## Small molecules identified in Escherichia coli Nissle culture extracts

Extracts of the probiotic Escherichia coli strain Nissle were analysed by liquid chromatography–tandem mass spectrometry, and compounds were named by matching fragment spectra against reference libraries. Wild-type cultures and a mutant unable to make yersiniabactin, a siderophore (iron-scavenging molecule) also made by pathogenic Yersinia, were pooled for this list. Nissle is known to make several siderophores, which helps it compete for iron in the gut.

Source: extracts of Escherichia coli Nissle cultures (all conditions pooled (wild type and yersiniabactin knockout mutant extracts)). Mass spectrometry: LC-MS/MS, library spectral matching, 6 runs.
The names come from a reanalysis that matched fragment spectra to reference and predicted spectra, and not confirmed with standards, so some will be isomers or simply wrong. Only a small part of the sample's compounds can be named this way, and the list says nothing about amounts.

Aerobactin: found in 6 of 6 runs; Lumichrome: found in 6 of 6 runs; N8-Acetylspermidine: found in 6 of 6 runs; FMN: found in 2 of 6 runs.

Aerobactin, a hydroxamate siderophore, was matched in every run. Lumichrome is a breakdown product of riboflavin and could partly derive from the growth medium rather than from bacterial metabolism.